## Rhizobium favelukesii acnA – Aconitate hydratase

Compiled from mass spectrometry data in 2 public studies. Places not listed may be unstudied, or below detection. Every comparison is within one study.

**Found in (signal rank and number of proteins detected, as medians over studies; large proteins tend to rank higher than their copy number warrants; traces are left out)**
cultured cells [#120 of 3300 (1 study)]

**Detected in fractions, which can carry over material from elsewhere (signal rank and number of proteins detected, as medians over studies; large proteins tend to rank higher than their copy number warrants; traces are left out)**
cultured cells, cytosol [#89 of 1800 (1 study)]
cultured cells, culture medium [#200 of 1000 (1 study)]
cultured cells, membranes [#810 of 2800 (1 study)]